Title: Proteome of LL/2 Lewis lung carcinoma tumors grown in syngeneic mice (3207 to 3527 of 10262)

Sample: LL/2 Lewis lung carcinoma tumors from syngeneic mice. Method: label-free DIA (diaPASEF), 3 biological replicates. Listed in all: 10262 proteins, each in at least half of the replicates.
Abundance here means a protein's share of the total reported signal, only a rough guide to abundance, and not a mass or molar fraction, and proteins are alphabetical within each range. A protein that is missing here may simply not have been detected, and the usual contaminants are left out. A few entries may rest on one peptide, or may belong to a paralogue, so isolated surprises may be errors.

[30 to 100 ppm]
Aars2 (Alanine--tRNA ligase, mitochondrial) [Q14CH7]; Abcb6 (ATP-binding cassette sub-family B member 6) [Q9DC29]; Abcf3 (ATP-binding cassette sub-family F member 3) [Q8K268]; Abt1 (Activator of basal transcription 1) [Q9QYL7]; Acap2 (Arf-GAP with coiled-coil, ANK repeat and PH domain-containing protein 2) [Q6ZQK5]; Adamts16 (A disintegrin and metalloproteinase with thrombospondin motifs 16) [Q69Z28]; Add1 (Alpha-adducin) [Q9QYC0]; Ado (2-aminoethanethiol dioxygenase) [Q6PDY2]; Agpat3 (1-acyl-sn-glycerol-3-phosphate acyltransferase gamma) [Q9D517]; Agrn (Agrin) [A2ASQ1]; Ahcyl1 (S-adenosylhomocysteine hydrolase-like protein 1) [Q80SW1]; Aida (Axin interactor, dorsalization-associated protein) [Q8C4Q6]; Akt2 (RAC-beta serine/threonine-protein kinase) [Q60823]; Alg11 (GDP-Man:Man(3)GlcNAc(2)-PP-Dol alpha-1,2-mannosyltransferase) [Q3TZM9]; Amfr (E3 ubiquitin-protein ligase AMFR) [Q9R049]; Ankrd17 (Ankyrin repeat domain-containing protein 17) [Q99NH0]; Apeh (Acylamino-acid-releasing enzyme) [Q8R146]; Aplp2 (Amyloid beta precursor like protein 2) [Q06335]; Appl1 (DCC-interacting protein 13-alpha) [Q8K3H0]; Arih1 (E3 ubiquitin-protein ligase ARIH1) [Q9Z1K5]; Armc8 (Armadillo repeat-containing protein 8) [Q9DBR3]; Ash2l (Set1/Ash2 histone methyltransferase complex subunit ASH2) [Q91X20]; Aspn (Asporin) [Q99MQ4]; Atg7 (Ubiquitin-like modifier-activating enzyme ATG7) [Q9D906]; Atp8b2 (Phospholipid-transporting ATPase ID) [P98199]; Atp9b (Probable phospholipid-transporting ATPase IIB) [P98195]; Axl (Tyrosine-protein kinase receptor UFO) [Q00993]; Bag1 (BAG family molecular chaperone regulator 1) [Q60739]; Bag5 (BAG family molecular chaperone regulator 5) [Q8CI32]; Baz1a (Bromodomain adjacent to zinc finger domain protein 1A) [O88379].
Bcl2 (Apoptosis regulator Bcl-2) [P10417]; Bcs1l (Mitochondrial chaperone BCS1) [Q9CZP5]; Bola2 (BolA-like protein 2) [Q8BGS2]; Bpgm (Bisphosphoglycerate mutase) [P15327]; Bpnt2 (Golgi-resident adenosine 3',5'-bisphosphate 3'-phosphatase) [Q80V26]; Camk4 (Calcium/calmodulin-dependent protein kinase type IV) [P08414]; Carhsp1 (Calcium-regulated heat stable protein 1) [Q9CR86]; Ccdc124 (Coiled-coil domain-containing protein 124) [Q9D8X2]; Ccdc134 (Coiled-coil domain-containing protein 134) [Q8C7V8]; Ccdc22 (Coiled-coil domain-containing protein 22) [Q9JIG7]; Ccdc93 (Coiled-coil domain-containing protein 93) [Q7TQK5]; Cd151 (CD151 antigen) [O35566]; Cd177 (CD177 antigen) [Q8R2S8]; Cd2bp2 (CD2 antigen cytoplasmic tail-binding protein 2) [Q9CWK3]; Cdc42bpb (Serine/threonine-protein kinase MRCK beta) [Q7TT50]; Cdk7 (Cyclin-dependent kinase 7) [Q03147]; Cdk9 (Cyclin-dependent kinase 9) [Q99J95]; Cdkal1 (Threonylcarbamoyladenosine tRNA methylthiotransferase) [Q91WE6]; Cenpc (Centromere protein C) [P49452]; Cep170 (Centrosomal protein of 170 kDa) [Q6A065]; Cfap20 (Cilia- and flagella-associated protein 20) [Q8BTU1]; Chaf1a (Chromatin assembly factor 1 subunit A) [Q9QWF0]; Cherp (Calcium homeostasis endoplasmic reticulum protein) [Q8CGZ0]; Ciapin1 (Anamorsin) [Q8WTY4]; Cmas (N-acylneuraminate cytidylyltransferase) [Q99KK2]; Cmc2 (COX assembly mitochondrial protein 2 homolog) [Q8K199]; Coa7 (Cytochrome c oxidase assembly factor 7) [Q921H9]; Commd10 (COMM domain-containing protein 10) [Q8JZY2]; Commd3 (COMM domain-containing protein 3) [Q63829]; Crebbp (Histone lysine acetyltransferase CREBBP) [P45481].
Crlf3 (Cytokine receptor-like factor 3) [Q9Z2L7]; Ctdp1 (RNA polymerase II subunit A C-terminal domain phosphatase) [Q7TSG2]; Cul4a (Cullin-4A) [Q3TCH7]; Cux1 (Homeobox protein cut-like 1) [P53564]; Czib (CXXC motif containing zinc binding protein) [Q8BHG2]; Dag1 (Dystroglycan 1) [Q62165]; Dcaf7 (DDB1- and CUL4-associated factor 7) [P61963]; Dcn (Decorin) [P28654]; Dcun1d4 (DCN1-like protein 4) [Q8CCA0]; Ddx20 (Probable ATP-dependent RNA helicase DDX20) [Q9JJY4]; Ddx31 (ATP-dependent DNA helicase DDX31) [Q6NZQ2]; Ddx51 (ATP-dependent RNA helicase DDX51) [Q6P9R1]; Ddx52 (Probable ATP-dependent RNA helicase DDX52) [Q8K301]; Degs1 (Sphingolipid delta(4)-desaturase DES1) [O09005]; Deptor (DEP domain-containing mTOR-interacting protein) [Q570Y9]; Dhrs13 (Dehydrogenase/reductase SDR family member 13) [Q5SS80]; Dhx33 (ATP-dependent RNA helicase DHX33) [Q80VY9]; Dmac2l (ATP synthase subunit s, mitochondrial) [Q9CRA7]; Dnaaf10 (Dynein axonemal assembly factor 10) [Q8BGF3]; Dnajb4 (DnaJ homolog subfamily B member 4) [Q9D832]; Dnm1 (Dynamin-1) [P39053]; Dock9 (Dedicator of cytokinesis protein 9) [Q8BIK4]; Dr1 (Protein Dr1) [Q91WV0]; Drp2 (Dystrophin-related protein 2) [Q05AA6]; Dync2i1 (Cytoplasmic dynein 2 intermediate chain 1) [Q8C761]; Efr3a (Protein EFR3 homolog A) [Q8BG67]; Eif2b1 (Translation initiation factor eIF2B subunit alpha) [Q99LC8]; Eif3j1 (Eukaryotic translation initiation factor 3 subunit J-A) [Q3UGC7]; Eif4g3 (Eukaryotic translation initiation factor 4 gamma 3) [Q80XI3]; Elac2 (Zinc phosphodiesterase ELAC protein 2) [Q80Y81].
Epha2 (Ephrin type-A receptor 2) [Q03145]; Ercc6l (DNA excision repair protein ERCC-6-like) [Q8BHK9]; Exo1 (Exonuclease 1) [Q9QZ11]; Faah (Fatty-acid amide hydrolase 1) [O08914]; Fah (Fumarylacetoacetase) [P35505]; Fahd1 (Oxaloacetate tautomerase FAHD1, mitochondrial) [Q8R0F8]; Fbxo22 (F-box only protein 22) [Q78JE5]; Fhl2 (Four and a half LIM domains protein 2) [O70433]; Fkbp15 (FK506-binding protein 15) [Q6P9Q6]; Flvcr1 (Choline/ethanolamine transporter FLVCR1) [B2RXV4]; Fmnl2 (Formin-like protein 2) [A2APV2]; Fnbp1 (Formin-binding protein 1) [Q80TY0]; Frmd8 (FERM domain-containing protein 8) [Q3UFK8]; Gaa (Lysosomal alpha-glucosidase) [P70699]; Gabpa (GA-binding protein alpha chain) [Q00422]; Gamt (Guanidinoacetate N-methyltransferase) [O35969]; Gbe1 (1,4-alpha-glucan-branching enzyme) [Q9D6Y9]; Gclc (Glutamate--cysteine ligase catalytic subunit) [P97494]; Gdpd1 (Lysophospholipase D GDPD1) [Q9CRY7]; Gigyf2 (GRB10-interacting GYF protein 2) [Q6Y7W8]; Gltp (Glycolipid transfer protein) [Q9JL62]; Gmfg (Glia maturation factor gamma) [Q9ERL7]; Golga5 (Golgin subfamily A member 5) [Q9QYE6]; Golim4 (Golgi integral membrane protein 4) [Q8BXA1]; Grk2 (Beta-adrenergic receptor kinase 1) [Q99MK8]; Gstm5 (Glutathione S-transferase Mu 5) [P48774]; Gtf2a1 (Transcription initiation factor IIA subunit 1) [Q99PM3]; Gtf2f1 (General transcription factor IIF subunit 1) [Q3THK3]; Gvin1 (Interferon-induced very large GTPase 1) [Q80SU7]; Gys1 (Glycogen [starch] synthase, muscle) [Q9Z1E4].
Hars2 (Histidine--tRNA ligase, mitochondrial) [Q99KK9]; Hdac2 (Histone deacetylase 2) [P70288]; Hebp1 (Heme-binding protein 1) [Q9R257]; Hells (Lymphocyte-specific helicase) [Q60848]; Hrg (Histidine-rich glycoprotein) [Q9ESB3]; Hypk (Huntingtin-interacting protein K) [Q9CR41]; Icam2 (Intercellular adhesion molecule 2) [P35330]; Ift74 (Intraflagellar transport protein 74 homolog) [Q8BKE9]; Igsf8 (Immunoglobulin superfamily member 8) [Q8R366]; Il4i1 (L-amino-acid oxidase) [O09046]; Insr (Insulin receptor) [P15208]; Ipo8 (Importin-8) [Q7TMY7]; Isy1 (Pre-mRNA-splicing factor ISY1 homolog) [Q69ZQ2]; Itga2b (Integrin alpha-IIb) [Q9QUM0]; Itgb7 (Integrin beta-7) [P26011]; Itih4 (Inter alpha-trypsin inhibitor, heavy chain 4) [A6X935]; Itsn1 (Intersectin-1) [Q9Z0R4]; Iws1 (Protein IWS1 homolog) [Q8C1D8]; Jmjd6 (Bifunctional arginine demethylase and lysyl-hydroxylase JMJD6) [Q9ERI5]; Kcnab2 (Voltage-gated potassium channel subunit beta-2) [P62482]; Kdelr2 (ER lumen protein-retaining receptor 2) [Q9CQM2]; Kif1c (Kinesin-like protein KIF1C) [O35071]; Lama5 (Laminin subunit alpha-5) [Q61001]; Las1l (Ribosomal biogenesis protein LAS1L) [A2BE28]; Ldhb (L-lactate dehydrogenase B chain) [P16125]; Lgals7 (Galectin-7) [O54974]; Lig3 (DNA ligase 3) [P97386]; Lin7c (Protein lin-7 homolog C) [O88952]; Lrch3 (DISP complex protein LRCH3) [Q8BVU0]; Mad1l1 (Mitotic spindle assembly checkpoint protein MAD1) [Q9WTX8].
Map1lc3b (Microtubule-associated protein 1 light chain 3 beta) [Q9CQV6]; Map2k2 (Dual specificity mitogen-activated protein kinase kinase 2) [Q63932]; Mapk9 (Mitogen-activated protein kinase 9) [Q9WTU6]; Mapkapk2 (MAP kinase-activated protein kinase 2) [P49138]; Mcat (Malonyl-CoA-acyl carrier protein transacylase, mitochondrial) [Q8R3F5]; Mcmbp (Mini-chromosome maintenance complex-binding protein) [Q8R3C0]; Med21 (Mediator of RNA polymerase II transcription subunit 21) [Q9CQ39]; Mff (Mitochondrial fission factor) [Q6PCP5]; Micu1 (Calcium uptake protein 1, mitochondrial) [Q8VCX5]; Mindy1 (Ubiquitin carboxyl-terminal hydrolase MINDY-1) [Q76LS9]; Mocs3 (Adenylyltransferase and sulfurtransferase MOCS3) [A2BDX3]; Mpeg1 (Macrophage-expressed gene 1 protein) [A1L314]; Mrpl1 (Large ribosomal subunit protein uL1m) [Q99N96]; Mrpl10 (Large ribosomal subunit protein uL10m) [Q3TBW2]; Mrpl20 (Large ribosomal subunit protein bL20m) [Q9CQL4]; Mrpl30 (Large ribosomal subunit protein uL30m) [Q9D7N6]; Mrpl40 (Large ribosomal subunit protein mL40) [Q9Z2Q5]; Mrpl48 (Large ribosomal subunit protein mL48) [Q8JZS9]; Mrpl58 (Large ribosomal subunit protein mL62) [Q8R035]; Mrps30 (Large ribosomal subunit protein mL65) [Q9D0G0]; Mtfr1l (Mitochondrial fission regulator 1-like) [Q9CWE0]; Myo1b (Unconventional myosin-Ib) [P46735]; Myo1f (Unconventional myosin-If) [P70248]; Naa25 (N-alpha-acetyltransferase 25, NatB auxiliary subunit) [Q8BWZ3]; Nagpa (N-acetylglucosamine-1-phosphodiester alpha-N-acetylglucosaminidase) [Q8BJ48]; Ncf1 (Neutrophil cytosol factor 1) [Q09014]; Ndrg3 (Protein NDRG3) [Q9QYF9]; Nelfcd (Negative elongation factor D) [Q922L6]; Nfam1 (NFAT activation molecule 1) [Q8R4V1]; Nisch (Nischarin) [Q80TM9].
Nit1 (Deaminated glutathione amidase) [Q8VDK1]; Nmd3 (60S ribosomal export protein NMD3) [Q99L48]; Nob1 (RNA-binding protein NOB1) [Q8BW10]; Noc4l (Nucleolar complex protein 4 homolog) [Q8BHY2]; Npl (N-acetylneuraminate lyase) [Q9DCJ9]; Nrf1 (Nuclear respiratory factor 1) [Q9WU00]; Nudt2 (Bis(5'-nucleosyl)-tetraphosphatase [asymmetrical]) [P56380]; Nutf2 (Nuclear transport factor 2) [P61971]; Odr4 (Protein odr-4 homolog) [Q4PJX1]; Oga (Protein O-GlcNAcase) [Q9EQQ9]; Ogfod3 (2-oxoglutarate and iron-dependent oxygenase domain-containing protein 3) [Q9D136]; Osgep (tRNA N6-adenosine threonylcarbamoyltransferase) [Q8BWU5]; Oxsm (3-oxoacyl-[acyl-carrier-protein] synthase, mitochondrial) [Q9D404]; P06330 (Ig heavy chain V region AC38 205.12); P3h1 (Prolyl 3-hydroxylase 1) [Q3V1T4]; Pcbd2 (Pterin-4-alpha-carbinolamine dehydratase 2) [Q9CZL5]; Pdcd4 (Programmed cell death protein 4) [Q61823]; Pde12 (2',5'-phosphodiesterase 12) [Q3TIU4]; Pde6b (Rod cGMP-specific 3',5'-cyclic phosphodiesterase subunit beta) [P23440]; Pdgfrb (Platelet-derived growth factor receptor beta) [P05622]; Pdxp (Chronophin) [P60487]; Pecam1 (Platelet endothelial cell adhesion molecule) [Q08481]; Pet117 (Protein PET117 homolog, mitochondrial) [P0DJF2]; Pgap1 (GPI inositol-deacylase) [Q3UUQ7]; Pkn1 (Serine/threonine-protein kinase N1) [P70268]; Plaur (Urokinase plasminogen activator surface receptor) [P35456]; Plcg1 (1-phosphatidylinositol 4,5-bisphosphate phosphodiesterase gamma-1) [Q62077]; Plcg2 (1-phosphatidylinositol 4,5-bisphosphate phosphodiesterase gamma-2) [Q8CIH5]; Pofut1 (GDP-fucose protein O-fucosyltransferase 1) [Q91ZW2]; Poglut1 (Protein O-glucosyltransferase 1) [Q8BYB9].
Pogz (Pogo transposable element with ZNF domain) [Q8BZH4]; Polr1b (DNA-directed RNA polymerase I subunit RPA2) [P70700]; Polr2g (DNA-directed RNA polymerase II subunit RPB7) [P62488]; Ppm1l (Protein phosphatase 1L) [Q8BHN0]; Ppp1r12a (Protein phosphatase 1 regulatory subunit 12A) [Q9DBR7]; Ppp4r1 (Serine/threonine-protein phosphatase 4 regulatory subunit 1) [Q8K2V1]; Prelp (Prolargin) [Q9JK53]; Prkar2a (cAMP-dependent protein kinase type II-alpha regulatory subunit) [P12367]; Prp4k (Serine/threonine-protein kinase PRP4 homolog) [Q61136]; Ptdss1 (Phosphatidylserine synthase 1) [Q99LH2]; Pter (N-acetyltaurine hydrolase) [Q60866]; Ptgr1 (Prostaglandin reductase 1) [Q91YR9]; Ptgr2 (Prostaglandin reductase 2) [Q8VDQ1]; Ptk2 (Focal adhesion kinase 1) [P34152]; Ptp4a2 (Protein tyrosine phosphatase type IVA 2) [O70274]; Qsox2 (Sulfhydryl oxidase 2) [Q3TMX7]; Rab24 (Ras-related protein Rab-24) [P35290]; Rab8a (Ras-related protein Rab-8A) [P55258]; Rabif (Guanine nucleotide exchange factor MSS4) [Q91X96]; Rbbp5 (Retinoblastoma-binding protein 5) [Q8BX09]; Rbm19 (Probable RNA-binding protein 19) [Q8R3C6]; Rbm42 (RNA-binding protein 42) [Q91V81]; Rbms2 (RNA-binding motif, single-stranded-interacting protein 2) [Q8VC70]; Rcn3 (Reticulocalbin-3) [Q8BH97]; Rexo2 (Oligoribonuclease, mitochondrial) [Q9D8S4]; Rhbdd1 (Rhomboid-related protein 4) [Q8BHC7]; Rhob (Rho-related GTP-binding protein RhoB) [P62746]; Rnf20 (E3 ubiquitin-protein ligase BRE1A) [Q5DTM8]; Rnf40 (E3 ubiquitin-protein ligase BRE1B) [Q3U319]; Rpa2 (Replication protein A 32 kDa subunit) [Q62193].
Rps6ka4 (Ribosomal protein S6 kinase alpha-4) [Q9Z2B9]; Rraga (Ras-related GTP-binding protein A) [Q80X95]; Rrp15 (RRP15-like protein) [Q9CYX7]; Rrp1b (Ribosomal RNA processing protein 1 homolog B) [Q91YK2]; Scarb1 (Scavenger receptor class B member 1) [Q61009]; Scyl2 (SCY1-like protein 2) [Q8CFE4]; Sdc1 (Syndecan-1) [P18828]; Sec11c (Signal peptidase complex catalytic subunit SEC11C) [Q9D8V7]; Selenoh (Selenoprotein H) [Q3UQA7]; Serpina1d (Alpha-1-antitrypsin 1-4) [Q00897]; Setd3 (Actin-histidine N-methyltransferase) [Q91WC0]; Sirt2 (NAD-dependent protein deacetylase sirtuin-2) [Q8VDQ8]; Slc25a40 (Mitochondrial glutathione transporter SLC25A40) [Q8BGP6]; Slc4a7 (Sodium bicarbonate cotransporter 3) [Q8BTY2]; Slc6a6 (Sodium- and chloride-dependent taurine transporter) [O35316]; Slfn8 (Schlafen family member 8) [B1ARD8]; Slfn9 (Schlafen family member 9) [B1ARD6]; Smc5 (Structural maintenance of chromosomes protein 5) [Q8CG46]; Smc6 (Structural maintenance of chromosomes protein 6) [Q924W5]; Smg7 (Nonsense-mediated mRNA decay factor SMG7) [Q5RJH6]; Spag7 (Sperm-associated antigen 7) [Q7TNE3]; Spint2 (Kunitz-type protease inhibitor 2) [Q9WU03]; Spout1 (28S rRNA (uridine-N(3))-methyltransferase) [Q3UHX9]; Srrm2 (Serine/arginine repetitive matrix protein 2) [Q8BTI8]; Stambp (STAM-binding protein) [Q9CQ26]; Stat5b (Signal transducer and activator of transcription 5B) [P42232]; Stk3 (Serine/threonine-protein kinase 3) [Q9JI10]; Stx4 (Syntaxin-4) [P70452]; Stx6 (Syntaxin-6) [Q9JKK1]; Tacc1 (Transforming acidic coiled-coil-containing protein 1) [Q6Y685].
Taf9 (Transcription initiation factor TFIID subunit 9) [Q8VI33]; Tbc1d13 (TBC1 domain family member 13) [Q8R3D1]; Tbrg1 (Transforming growth factor beta regulator 1) [Q3UB74]; Tfip11 (Tuftelin-interacting protein 11) [Q9ERA6]; Tgfbr3 (Transforming growth factor beta receptor type 3) [O88393]; Tgtp2/Tgtp1 (T-cell-specific guanine nucleotide triphosphate-binding protein 2) [Q3T9E4]; Thoc3 (THO complex subunit 3) [Q8VE80]; Thyn1 (Thymocyte nuclear protein 1) [Q91YJ3]; Tlr13 (Toll-like receptor 13) [Q6R5N8]; Tmbim6 (Bax inhibitor 1) [Q9D2C7]; Tmem131l (Transmembrane protein 131-like) [Q3U3D7]; Tmem161a (Transmembrane protein 161A) [Q8VCA6]; Tmem245 (Transmembrane protein 245) [B1AZA5]; Tmem65 (Transmembrane protein 65) [Q4VAE3]; Tomm6 (Mitochondrial import receptor subunit TOM6 homolog) [Q9CQN3]; Tor1a (Torsin-1A) [Q9ER39]; Tor1aip2 (Torsin-1A-interacting protein 2) [Q8BYU6]; Tor3a (Torsin-3A) [Q9ER38]; Trabd (TraB domain-containing protein) [Q99JY4]; Tradd (Tumor necrosis factor receptor type 1-associated DEATH domain protein) [Q3U0V2]; Tsg101 (Tumor susceptibility gene 101 protein) [Q61187]; Txlna (Alpha-taxilin) [Q6PAM1]; Txndc9 (Thioredoxin domain-containing protein 9) [Q9CQ79]; Ubac1 (Ubiquitin-associated domain-containing protein 1) [Q8VDI7]; Ubac2 (Ubiquitin-associated domain-containing protein 2) [Q8R1K1]; Ube2c (Ubiquitin-conjugating enzyme E2 C) [Q9D1C1]; Ube2e3 (Ubiquitin-conjugating enzyme E2 E3) [P52483]; Uck2 (Uridine-cytidine kinase 2) [Q99PM9]; Usp24 (Ubiquitin carboxyl-terminal hydrolase 24) [B1AY13]; Utp25 (U3 small nucleolar RNA-associated protein 25 homolog) [Q8BTT6].
Utp3 (Something about silencing protein 10) [Q9JI13]; Virma (Protein virilizer homolog) [A2AIV2]; Vps16 (Vacuolar protein sorting-associated protein 16 homolog) [Q920Q4]; Vps35l (VPS35 endosomal protein-sorting factor-like) [Q8BWQ6]; Vps36 (Vacuolar protein-sorting-associated protein 36) [Q91XD6]; Washc1 (WASH complex subunit 1) [Q8VDD8]; Washc4 (WASH complex subunit 4) [Q3UMB9]; Wbp2 (WW domain-binding protein 2) [P97765]; Wdfy2 (WD repeat and FYVE domain-containing protein 2) [Q8BUB4]; Wdr4 (tRNA (guanine-N(7)-)-methyltransferase non-catalytic subunit WDR4) [Q9EP82]; Wdr82 (WD repeat-containing protein 82) [Q8BFQ4]; Wipi2 (WD repeat domain phosphoinositide-interacting protein 2) [Q80W47]; Wwox (WW domain-containing oxidoreductase) [Q91WL8]; Xrn1 (5'-3' exoribonuclease 1) [P97789]; Ythdc1 (YTH domain-containing protein 1) [E9Q5K9]; Zbtb8os (Protein archease) [Q505B7]; Zcchc8 (Zinc finger CCHC domain-containing protein 8) [Q9CYA6]; Zdhhc13 (Palmitoyltransferase ZDHHC13) [Q9CWU2]; Zfpl1 (Zinc finger protein-like 1) [Q9DB43]; Znf638 (Zinc finger protein 638) [Q61464]; Znrd2 (Protein ZNRD2) [P56873].